Tc00.1047053511209.10 Vacuolar proton pump subunit B in Trypanosoma cruzi [Q4CXR7]

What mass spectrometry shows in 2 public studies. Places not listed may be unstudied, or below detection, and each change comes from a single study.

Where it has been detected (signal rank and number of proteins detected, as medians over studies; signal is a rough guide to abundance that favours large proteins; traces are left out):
amastigotes [no. 400 of 4700 (1 study)]
trypomastigotes [no. 440 of 3400 (1 study)]
cultured cells [no. 500 of 3200 (1 study)]
cultured cells (Trypanosoma cruzi with Rattus norvegicus) [no. 510 of 3100 (1 study)]
epimastigotes [no. 950 of 7500 (1 study)]

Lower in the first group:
cell-derived trypomastigotes vs epimastigotes — Trypanosoma cruzi Sylvio X10 cell culture-derived trypomastigotes from infected H9-C2 cardiomyocyte cultures vs Trypanosoma cruzi Sylvio X10 epimastigotes from axenic culture — 1.5-fold (n=4)